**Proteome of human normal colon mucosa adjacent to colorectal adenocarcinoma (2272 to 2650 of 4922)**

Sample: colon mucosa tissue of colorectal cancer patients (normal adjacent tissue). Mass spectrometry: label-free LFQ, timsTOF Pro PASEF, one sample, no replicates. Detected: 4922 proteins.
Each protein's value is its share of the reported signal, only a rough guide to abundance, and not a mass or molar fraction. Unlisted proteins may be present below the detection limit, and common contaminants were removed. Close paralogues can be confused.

GSDMD (Gasdermin-D): 39 ppm; PFDN2 (Prefoldin subunit 2): 39 ppm; UBE3A (Ubiquitin-protein ligase E3A): 39 ppm; VPS45 (Vacuolar protein sorting-associated protein 45): 39 ppm; GALNT12 (Polypeptide N-acetylgalactosaminyltransferase 12): 39 ppm; USH1C (Harmonin): 39 ppm; UGT2A3 (UDP-glucuronosyltransferase 2A3): 39 ppm; DHCR7 (7-dehydrocholesterol reductase): 39 ppm.
VPS26B (Vacuolar protein sorting-associated protein 26B): 39 ppm; ICAM1 (Intercellular adhesion molecule 1): 39 ppm; VPS26C (Vacuolar protein sorting-associated protein 26C): 39 ppm; SWAP70 (Switch-associated protein 70): 39 ppm; NT5E (5'-nucleotidase): 39 ppm; SRSF2 (Serine/arginine-rich splicing factor 2): 39 ppm; EIF2AK2 (Interferon-induced, double-stranded RNA-activated protein kinase): 39 ppm; PPCS (Phosphopantothenate--cysteine ligase): 39 ppm.
PTER (N-acetyltaurine hydrolase): 39 ppm; FRYL (Protein furry homolog-like): 39 ppm; SRSF10 (Serine/arginine-rich splicing factor 10): 39 ppm; NIF3L1 (NIF3-like protein 1): 39 ppm; TMX2 (Thioredoxin-related transmembrane protein 2): 38 ppm; KIAA1217 (Sickle tail protein homolog): 38 ppm; HIP1R (Huntingtin-interacting protein 1-related protein): 38 ppm; CHORDC1 (Cysteine and histidine-rich domain-containing protein 1): 38 ppm.
ABHD16A (Phosphatidylserine lipase ABHD16A): 38 ppm; HS1BP3 (HCLS1-binding protein 3): 38 ppm; EPS8L2 (Epidermal growth factor receptor kinase substrate 8-like protein 2): 38 ppm; DENR (Density-regulated protein): 38 ppm; B3GAT3 (Galactosylgalactosylxylosylprotein 3-beta-glucuronosyltransferase 3): 38 ppm; GTPBP1 (GTP-binding protein 1): 38 ppm; PROCR (Endothelial protein C receptor): 38 ppm; IPO4 (Importin-4): 38 ppm.
SRSF3 (Serine/arginine-rich splicing factor 3): 38 ppm; PPP2R5E (Serine/threonine-protein phosphatase 2A 56 kDa regulatory subunit epsilon isoform): 38 ppm; STRN3 (Striatin-3): 38 ppm; STAU1 (Double-stranded RNA-binding protein Staufen homolog 1): 38 ppm; UBE2J1 (Ubiquitin-conjugating enzyme E2 J1): 38 ppm; DNAJC7 (DnaJ homolog subfamily C member 7): 38 ppm; SMARCE1 (SWI/SNF-related matrix-associated actin-dependent regulator of chromatin subfamily E member 1): 38 ppm; ASCC3 (Activating signal cointegrator 1 complex subunit 3): 38 ppm.
GOLPH3L (Golgi phosphoprotein 3-like): 38 ppm; ABCF2 (ATP-binding cassette sub-family F member 2): 38 ppm; ASMTL (Probable bifunctional dTTP/UTP pyrophosphatase/methyltransferase protein): 38 ppm; VAV2 (Guanine nucleotide exchange factor VAV2): 38 ppm; RNF40 (E3 ubiquitin-protein ligase BRE1B): 38 ppm; FERMT1 (Fermitin family homolog 1): 38 ppm; SPTB (Spectrin beta chain, erythrocytic): 38 ppm; TXN2 (Thioredoxin, mitochondrial): 38 ppm.
CANT1 (Soluble calcium-activated nucleotidase 1): 38 ppm; NDRG3 (Protein NDRG3): 38 ppm; SNRPB2 (U2 small nuclear ribonucleoprotein B''): 38 ppm; FKBP10 (Peptidyl-prolyl cis-trans isomerase FKBP10): 38 ppm; FUNDC2 (FUN14 domain-containing protein 2): 38 ppm; IFI35 (Interferon-induced 35 kDa protein): 37 ppm; CDS2 (Phosphatidate cytidylyltransferase 2): 37 ppm; POFUT1 (GDP-fucose protein O-fucosyltransferase 1): 37 ppm.
KDM1A (Lysine-specific histone demethylase 1A): 37 ppm; NT5C2 (Cytosolic purine 5'-nucleotidase): 37 ppm; MXRA7 (Matrix-remodeling-associated protein 7): 37 ppm; DBN1 (Drebrin): 37 ppm; TRAM1 (Translocating chain-associated membrane protein 1): 37 ppm; ESRP1 (Epithelial splicing regulatory protein 1): 37 ppm; DGAT1 (Diacylglycerol O-acyltransferase 1): 37 ppm; SKIC8 (Superkiller complex protein 8): 37 ppm.
PAPOLA (Poly(A) polymerase alpha): 37 ppm; GMPR2 (GMP reductase 2): 37 ppm; PLA2G2A (Phospholipase A2, membrane associated): 37 ppm; VPS4A (Vacuolar protein sorting-associated protein 4A): 37 ppm; PBXIP1 (Pre-B-cell leukemia transcription factor-interacting protein 1): 37 ppm; HNRNPLL (Heterogeneous nuclear ribonucleoprotein L-like): 37 ppm; MAP1S (Microtubule-associated protein 1S): 37 ppm; ARF5 (ADP-ribosylation factor 5): 37 ppm.
HID1 (Protein HID1): 37 ppm; SYNGR2 (Synaptogyrin-2): 37 ppm; PSMB5 (Proteasome subunit beta type-5): 37 ppm; RAB3GAP1 (Rab3 GTPase-activating protein catalytic subunit): 37 ppm; BRI3BP (BRI3-binding protein): 37 ppm; SEH1L (Nucleoporin SEH1): 37 ppm; RIC8A (Chaperone Ric-8A): 37 ppm; APOC1 (Apolipoprotein C-I): 37 ppm.
DAXX (Death domain-associated protein 6): 37 ppm; VPS28 (Vacuolar protein sorting-associated protein 28 homolog): 37 ppm; SAR1A (Small COPII coat GTPase SAR1A): 37 ppm; BAX (Apoptosis regulator BAX): 37 ppm; DYNLRB1/DYNLRB2 (Dynein light chain roadblock-type 1): 37 ppm; BRD7 (Bromodomain-containing protein 7): 37 ppm; MPRIP (Myosin phosphatase Rho-interacting protein): 37 ppm; SEPHS1 (Selenide, water dikinase 1): 37 ppm.
ITPR2 (Inositol 1,4,5-trisphosphate-gated calcium channel ITPR2): 37 ppm; IGHV6-1 (Immunoglobulin heavy variable 6-1): 37 ppm; LTBP1 (Latent-transforming growth factor beta-binding protein 1): 37 ppm; CLYBL (Citramalyl-CoA lyase, mitochondrial): 36 ppm; PRCP (Lysosomal Pro-X carboxypeptidase): 36 ppm; RAB34 (Ras-related protein Rab-34): 36 ppm; MRPL46 (Large ribosomal subunit protein mL46): 36 ppm; AKT1 (RAC-alpha serine/threonine-protein kinase): 36 ppm.
PDCD11 (Protein RRP5 homolog): 36 ppm; NFS1 (Cysteine desulfurase): 36 ppm; LUC7L3 (Luc7-like protein 3): 36 ppm; HAAO (3-hydroxyanthranilate 3,4-dioxygenase): 36 ppm; DDX60 (Probable ATP-dependent RNA helicase DDX60): 36 ppm; RALA (Ras-related protein Ral-A): 36 ppm; SGTA (Small glutamine-rich tetratricopeptide repeat-containing protein alpha): 36 ppm; NAA10 (N-alpha-acetyltransferase 10): 36 ppm.
EXOC7 (Exocyst complex component 7): 36 ppm; CELA3A (Chymotrypsin-like elastase family member 3A): 36 ppm; IGKV2-24/IGKV2D-24 (Immunoglobulin kappa variable 2-24): 36 ppm; PCSK1N (ProSAAS): 36 ppm; PTP4A2 (Protein tyrosine phosphatase type IVA 2): 36 ppm; RAB35 (Ras-related protein Rab-35): 36 ppm; PSMD10 (26S proteasome non-ATPase regulatory subunit 10): 36 ppm; LDHD (Probable D-lactate dehydrogenase, mitochondrial): 36 ppm.
LRPAP1 (Alpha-2-macroglobulin receptor-associated protein): 36 ppm; GAPVD1 (GTPase-activating protein and VPS9 domain-containing protein 1): 36 ppm; SELENOF (Selenoprotein F): 36 ppm; SLC2A1 (Solute carrier family 2, facilitated glucose transporter member 1): 36 ppm; S100B (Protein S100-B): 36 ppm; SERPINA6 (Corticosteroid-binding globulin): 36 ppm; MRRF (Ribosome-recycling factor, mitochondrial): 36 ppm; ZNF326 (DBIRD complex subunit ZNF326): 36 ppm.
PTRHD1 (Putative peptidyl-tRNA hydrolase PTRHD1): 36 ppm; DDX39A (ATP-dependent RNA helicase DDX39A): 36 ppm; SCO2 (Protein SCO2 homolog, mitochondrial): 35 ppm; NRDC (Nardilysin): 35 ppm; ODR4 (Protein odr-4 homolog): 35 ppm; NCF1B/NCF1/NCF1C (Putative neutrophil cytosol factor 1B): 35 ppm; UACA (Uveal autoantigen with coiled-coil domains and ankyrin repeats): 35 ppm; NDUFAF2 (NADH dehydrogenase [ubiquinone] 1 alpha subcomplex assembly factor 2): 35 ppm.
RAVER1 (Ribonucleoprotein PTB-binding 1): 35 ppm; COPS5 (COP9 signalosome complex subunit 5): 35 ppm; DYNC1LI1 (Cytoplasmic dynein 1 light intermediate chain 1): 35 ppm; POLR2A (DNA-directed RNA polymerase II subunit RPB1): 35 ppm; ANP32E (Acidic leucine-rich nuclear phosphoprotein 32 family member E): 35 ppm; ZRANB2 (Zinc finger Ran-binding domain-containing protein 2): 35 ppm; MCM4 (DNA replication licensing factor MCM4): 35 ppm; NUP85 (Nuclear pore complex protein Nup85): 35 ppm.
RELA (Transcription factor p65): 35 ppm; TRIP12 (E3 ubiquitin-protein ligase TRIP12): 35 ppm; USP15 (Ubiquitin carboxyl-terminal hydrolase 15): 35 ppm; THOC2 (THO complex subunit 2): 35 ppm; SLC25A22 (Mitochondrial glutamate carrier 1): 35 ppm; DMAC1 (Distal membrane-arm assembly complex protein 1): 35 ppm; ARHGAP4 (Rho GTPase-activating protein 4): 35 ppm; MESD (LRP chaperone MESD): 35 ppm.
SH3GLB1 (Endophilin-B1): 35 ppm; PGLYRP2 (N-acetylmuramoyl-L-alanine amidase): 35 ppm; DNAJA3 (DnaJ homolog subfamily A member 3, mitochondrial): 35 ppm; MRPS34 (Small ribosomal subunit protein mS34): 35 ppm; NHERF2 (Na(+)/H(+) exchange regulatory cofactor NHE-RF2): 35 ppm; CYP20A1 (Cytochrome P450 20A1): 35 ppm; CYBB (NADPH oxidase 2): 35 ppm; LYPLAL1 (Lysophospholipase-like protein 1): 35 ppm.
UROD (Uroporphyrinogen decarboxylase): 35 ppm; SGCD (Delta-sarcoglycan): 34 ppm; PEX3 (Peroxisomal biogenesis factor 3): 34 ppm; LBP (Lipopolysaccharide-binding protein): 34 ppm; MTX2 (Metaxin-2): 34 ppm; TRMT10C (tRNA methyltransferase 10 homolog C): 34 ppm; EIF2A (Eukaryotic translation initiation factor 2A): 34 ppm; BCAS2 (Pre-mRNA-splicing factor SPF27): 34 ppm.
NUP214 (Nuclear pore complex protein Nup214): 34 ppm; LZIC (Protein LZIC): 34 ppm; UBA3 (NEDD8-activating enzyme E1 catalytic subunit): 34 ppm; CPSF3 (Cleavage and polyadenylation specificity factor subunit 3): 34 ppm; HPGD (15-hydroxyprostaglandin dehydrogenase [NAD(+)]): 34 ppm; SCYL2 (SCY1-like protein 2): 34 ppm; STAT5A (Signal transducer and activator of transcription 5A): 34 ppm; PDP1 ([Pyruvate dehydrogenase [acetyl-transferring]]-phosphatase 1, mitochondrial): 34 ppm.
SH3BGRL2 (SH3 domain-binding glutamic acid-rich-like protein 2): 34 ppm; CAVIN3 (Caveolae-associated protein 3): 34 ppm; MCTS1 (Malignant T-cell-amplified sequence 1): 34 ppm; LNPK (Endoplasmic reticulum junction formation protein lunapark): 34 ppm; MAPRE2 (Microtubule-associated protein RP/EB family member 2): 33 ppm; HBZ (Hemoglobin subunit zeta): 33 ppm; NUP54 (Nucleoporin p54): 33 ppm; MEP1A (Meprin A subunit alpha): 33 ppm.
UBE2V2 (Ubiquitin-conjugating enzyme E2 variant 2): 33 ppm; MTCH1 (Mitochondrial carrier homolog 1): 33 ppm; BAG3 (BAG family molecular chaperone regulator 3): 33 ppm; PPIL3 (Peptidyl-prolyl cis-trans isomerase-like 3): 33 ppm; RSL1D1 (Ribosomal L1 domain-containing protein 1): 33 ppm; VPS35L (VPS35 endosomal protein-sorting factor-like): 33 ppm; APOO (MICOS complex subunit MIC26): 33 ppm; PTK2 (Focal adhesion kinase 1): 33 ppm.
CPQ (Carboxypeptidase Q): 33 ppm; RAE1 (mRNA export factor RAE1): 33 ppm; CSPG4 (Chondroitin sulfate proteoglycan 4): 33 ppm; EXOC3 (Exocyst complex component 3): 33 ppm; TFAM (Transcription factor A, mitochondrial): 33 ppm; RAB4A (Ras-related protein Rab-4A): 33 ppm; KIF21A (Kinesin-like protein KIF21A): 33 ppm; USP10 (Ubiquitin carboxyl-terminal hydrolase 10): 33 ppm.
BAK1 (Bcl-2 homologous antagonist/killer): 33 ppm; PROS1 (Vitamin K-dependent protein S): 33 ppm; LARS2 (Leucine--tRNA ligase, mitochondrial): 33 ppm; PRXL2A (Peroxiredoxin-like 2A): 33 ppm; CLPTM1L (Lipid scramblase CLPTM1L): 33 ppm; AVL9 (Late secretory pathway protein AVL9 homolog): 33 ppm; PPWD1 (Peptidylprolyl isomerase domain and WD repeat-containing protein 1): 33 ppm; F9 (Coagulation factor IX): 33 ppm.
AHCYL2 (Adenosylhomocysteinase 3): 33 ppm; TNFAIP2 (Tumor necrosis factor alpha-induced protein 2): 33 ppm; HAPLN1 (Hyaluronan and proteoglycan link protein 1): 33 ppm; PALM2AKAP2 (PALM2-AKAP2 fusion protein): 33 ppm; TRAPPC11 (Trafficking protein particle complex subunit 11): 33 ppm; ARMCX3 (Armadillo repeat-containing X-linked protein 3): 33 ppm; SMAP1 (Stromal membrane-associated protein 1): 33 ppm; NUBP1 (Cytosolic Fe-S cluster assembly factor NUBP1): 32 ppm.
STAT2 (Signal transducer and activator of transcription 2): 32 ppm; CD46 (Membrane cofactor protein): 32 ppm; MYO1G (Unconventional myosin-Ig): 32 ppm; CD177 (CD177 antigen): 32 ppm; IGF2BP2 (Insulin-like growth factor 2 mRNA-binding protein 2): 32 ppm; GIMAP1 (GTPase IMAP family member 1): 32 ppm; CIAO1 (Probable cytosolic iron-sulfur protein assembly protein CIAO1): 32 ppm; GLA (Alpha-galactosidase A): 32 ppm.
ATXN10 (Ataxin-10): 32 ppm; TACO1 (Translational activator of cytochrome c oxidase 1): 32 ppm; ADA2 (Adenosine deaminase 2): 32 ppm; MIA2 (Melanoma inhibitory activity protein 2): 32 ppm; CYBA (Cytochrome b-245 light chain): 32 ppm; TRIM2 (Tripartite motif-containing protein 2): 32 ppm; NEK9 (Serine/threonine-protein kinase Nek9): 32 ppm; RPA2 (Replication protein A 32 kDa subunit): 32 ppm.
GAR1 (H/ACA ribonucleoprotein complex subunit 1): 32 ppm; SPTLC2 (Serine palmitoyltransferase 2): 32 ppm; RAD21 (Double-strand-break repair protein rad21 homolog): 32 ppm; MFF (Mitochondrial fission factor): 32 ppm; LMO7 (LIM domain only protein 7): 32 ppm; FMO5 (Flavin-containing monooxygenase 5): 32 ppm; PI4KA (Phosphatidylinositol 4-kinase alpha): 32 ppm; TIMM13 (Mitochondrial import inner membrane translocase subunit Tim13): 32 ppm.
NCKAP1L (Nck-associated protein 1-like): 32 ppm; DUSP3 (Dual specificity protein phosphatase 3): 32 ppm; CLIC2 (Chloride intracellular channel protein 2): 32 ppm; MARK2 (Serine/threonine-protein kinase MARK2): 32 ppm; GRK2 (Beta-adrenergic receptor kinase 1): 32 ppm; TBXAS1 (Thromboxane-A synthase): 32 ppm; MEMO1 (Protein MEMO1): 32 ppm; GOLPH3 (Golgi phosphoprotein 3): 32 ppm.
CSTF2 (Cleavage stimulation factor subunit 2): 32 ppm; ARL3 (ADP-ribosylation factor-like protein 3): 32 ppm; HMGB2 (High mobility group protein B2): 32 ppm; FKBP8 (Peptidyl-prolyl cis-trans isomerase FKBP8): 32 ppm; SLTM (SAFB-like transcription modulator): 32 ppm; CDH13 (Cadherin-13): 32 ppm; ISG20 (Interferon-stimulated gene 20 kDa protein): 32 ppm; ANG (Angiogenin): 32 ppm.
DTNA (Dystrobrevin alpha): 32 ppm; SRRM2 (Serine/arginine repetitive matrix protein 2): 32 ppm; GMFB (Glia maturation factor beta): 32 ppm; TOLLIP (Toll-interacting protein): 31 ppm; MRPL47 (Large ribosomal subunit protein uL29m): 31 ppm; PRNP (Major prion protein): 31 ppm; COQ8A (Atypical kinase COQ8A, mitochondrial): 31 ppm; ACSL1 (Long-chain-fatty-acid--CoA ligase 1): 31 ppm.
PSMB9 (Proteasome subunit beta type-9): 31 ppm; CAMK2G (Calcium/calmodulin-dependent protein kinase type II subunit gamma): 31 ppm; ALDH1L2 (Mitochondrial 10-formyltetrahydrofolate dehydrogenase): 31 ppm; HAT1 (Histone acetyltransferase type B catalytic subunit): 31 ppm; NUP88 (Nuclear pore complex protein Nup88): 31 ppm; TATDN1 (Deoxyribonuclease TATDN1): 31 ppm; MRPL38 (Large ribosomal subunit protein mL38): 31 ppm; NCKIPSD (NCK-interacting protein with SH3 domain): 31 ppm.
DAB2 (Disabled homolog 2): 31 ppm; CRYBG1 (Beta/gamma crystallin domain-containing protein 1): 31 ppm; CLDN7 (Claudin-7): 31 ppm; SYK (Tyrosine-protein kinase SYK): 31 ppm; HEATR1 (HEAT repeat-containing protein 1): 31 ppm; GBA1 (Lysosomal acid glucosylceramidase): 31 ppm; CLIP2 (CAP-Gly domain-containing linker protein 2): 31 ppm; USP39 (Ubiquitin carboxyl-terminal hydrolase 39): 31 ppm.
L2HGDH (L-2-hydroxyglutarate dehydrogenase, mitochondrial): 31 ppm; SERPINB5 (Serpin B5): 31 ppm; IL18 (Interleukin-18): 31 ppm; TXNRD2 (Thioredoxin reductase 2, mitochondrial): 31 ppm; ARHGEF10L (Rho guanine nucleotide exchange factor 10-like protein): 31 ppm; IGBP1 (Immunoglobulin-binding protein 1): 31 ppm; MRPS25 (Small ribosomal subunit protein mS25): 31 ppm; FAM98A (Protein FAM98A): 31 ppm.
TXLNA (Alpha-taxilin): 31 ppm; BCKDHA (2-oxoisovalerate dehydrogenase subunit alpha, mitochondrial): 31 ppm; MAGT1 (Dolichyl-diphosphooligosaccharide--protein glycosyltransferase subunit MAGT1): 31 ppm; POLR2H (DNA-directed RNA polymerases I, II, and III subunit RPABC3): 31 ppm; IFIT3 (Interferon-induced protein with tetratricopeptide repeats 3): 31 ppm; CADM3 (Cell adhesion molecule 3): 31 ppm; SORL1 (Sortilin-related receptor): 31 ppm; CLCC1 (Chloride channel CLIC-like protein 1): 31 ppm.
UFC1 (Ubiquitin-fold modifier-conjugating enzyme 1): 31 ppm; ACTR10 (Actin-related protein 10): 31 ppm; RPL31 (Large ribosomal subunit protein eL31): 31 ppm; NUP133 (Nuclear pore complex protein Nup133): 31 ppm; SF3A2 (Splicing factor 3A subunit 2): 31 ppm; EPS8L3 (Epidermal growth factor receptor kinase substrate 8-like protein 3): 30 ppm; MIX23 (Protein MIX23): 30 ppm; ACAD10 (Acyl-CoA dehydrogenase family member 10): 30 ppm.
UFSP2 (Ufm1-specific protease 2): 30 ppm; ABI3BP (Target of Nesh-SH3): 30 ppm; ALG5 (Dolichyl-phosphate beta-glucosyltransferase): 30 ppm; NAGLU (Alpha-N-acetylglucosaminidase): 30 ppm; IFI30 (Gamma-interferon-inducible lysosomal thiol reductase): 30 ppm; PTGR3 (Prostaglandin reductase 3): 30 ppm; GNB4 (Guanine nucleotide-binding protein subunit beta-4): 30 ppm; CD5L (CD5 antigen-like): 30 ppm.
PNN (Pinin): 30 ppm; TSPAN15 (Tetraspanin-15): 30 ppm; SRSF11 (Serine/arginine-rich splicing factor 11): 30 ppm; AGPAT5 (1-acyl-sn-glycerol-3-phosphate acyltransferase epsilon): 30 ppm; PYCR2 (Pyrroline-5-carboxylate reductase 2): 30 ppm; UTP6 (U3 small nucleolar RNA-associated protein 6 homolog): 30 ppm; DOCK7 (Dedicator of cytokinesis protein 7): 30 ppm; B3GNT3 (N-acetyllactosaminide beta-1,3-N-acetylglucosaminyltransferase 3): 30 ppm.
TIPRL (TIP41-like protein): 30 ppm; NUDCD2 (NudC domain-containing protein 2): 30 ppm; GNG7 (Guanine nucleotide-binding protein G(I)/G(S)/G(O) subunit gamma-7): 30 ppm; ANK2 (Ankyrin-2): 30 ppm; COX20 (Cytochrome c oxidase assembly protein COX20, mitochondrial): 30 ppm; STAT6 (Signal transducer and activator of transcription 6): 30 ppm; OXA1L (Mitochondrial inner membrane protein OXA1L): 30 ppm; LILRB5 (Leukocyte immunoglobulin-like receptor subfamily B member 5): 30 ppm.
C6 (Complement component C6): 30 ppm; DHRS7B (Dehydrogenase/reductase SDR family member 7B): 30 ppm; CPSF1 (Cleavage and polyadenylation specificity factor subunit 1): 30 ppm; PIK3C3 (Phosphatidylinositol 3-kinase catalytic subunit type 3): 30 ppm; SYNPO (Synaptopodin): 30 ppm; KYAT3 (Kynurenine--oxoglutarate transaminase 3): 30 ppm; CPSF7 (Cleavage and polyadenylation specificity factor subunit 7): 30 ppm; SDC1 (Syndecan-1): 30 ppm.
TMEM30A (Cell cycle control protein 50A): 30 ppm; PTCD3 (Small ribosomal subunit protein mS39): 30 ppm; GSTA1/GSTA2 (Glutathione S-transferase A1): 29 ppm; PFDN5 (Prefoldin subunit 5): 29 ppm; NELFA (Negative elongation factor A): 29 ppm; LIG3 (DNA ligase 3): 29 ppm; AMPD2 (AMP deaminase 2): 29 ppm; ATP6V1F (V-type proton ATPase subunit F): 29 ppm.
QPRT (Nicotinate-nucleotide pyrophosphorylase [carboxylating]): 29 ppm; TMEM87A (Transmembrane protein 87A): 29 ppm; LBR (Delta(14)-sterol reductase LBR): 29 ppm; TBL3 (Transducin beta-like protein 3): 29 ppm; XPO4 (Exportin-4): 29 ppm; RAB3D (Ras-related protein Rab-3D): 29 ppm; LIPA (Lysosomal acid lipase/cholesteryl ester hydrolase): 29 ppm; PANK4 (4'-phosphopantetheine phosphatase): 29 ppm.
NBAS (NBAS subunit of NRZ tethering complex): 29 ppm; RAB8B (Ras-related protein Rab-8B): 29 ppm; VPS16 (Vacuolar protein sorting-associated protein 16 homolog): 29 ppm; WDR77 (Methylosome protein WDR77): 29 ppm; GDPD3 (Lysophospholipase D GDPD3): 29 ppm; MACROD1 (ADP-ribose glycohydrolase MACROD1): 29 ppm; DTX3L (E3 ubiquitin-protein ligase DTX3L): 29 ppm; RANBP3 (Ran-binding protein 3): 29 ppm.
APIP (Methylthioribulose-1-phosphate dehydratase): 29 ppm; MAP2K1 (Dual specificity mitogen-activated protein kinase kinase 1): 29 ppm; CTNNBL1 (Beta-catenin-like protein 1): 29 ppm; COIL (Coilin): 29 ppm; DPM3 (Dolichol-phosphate mannosyltransferase subunit 3): 29 ppm; ARMT1 (Damage-control phosphatase ARMT1): 29 ppm; CNNM3 (Metal transporter CNNM3): 29 ppm; BIN1 (Myc box-dependent-interacting protein 1): 29 ppm.
MSRA (Mitochondrial peptide methionine sulfoxide reductase): 29 ppm; KPNA3 (Importin subunit alpha-4): 29 ppm; CSRP2 (Cysteine and glycine-rich protein 2): 29 ppm; STAG2 (Cohesin subunit SA-2): 29 ppm; RAB11FIP1 (Rab11 family-interacting protein 1): 29 ppm; SCAMP3 (Secretory carrier-associated membrane protein 3): 29 ppm; CUL5 (Cullin-5): 29 ppm; CBX1 (Chromobox protein homolog 1): 29 ppm.
GPC4 (Glypican-4): 29 ppm; RALGAPB (Ral GTPase-activating protein subunit beta): 29 ppm; SEC16A (Protein transport protein Sec16A): 29 ppm; HMGCS1 (Hydroxymethylglutaryl-CoA synthase, cytoplasmic): 29 ppm; TRIM47 (E3 ubiquitin-protein ligase TRIM47): 29 ppm; CLMN (Calmin): 29 ppm; GBP2 (Guanylate-binding protein 2): 29 ppm; PDLIM4 (PDZ and LIM domain protein 4): 29 ppm.
SCN7A (Sodium channel protein type 7 subunit alpha): 29 ppm; CES3 (Carboxylesterase 3): 29 ppm; WASHC4 (WASH complex subunit 4): 28 ppm.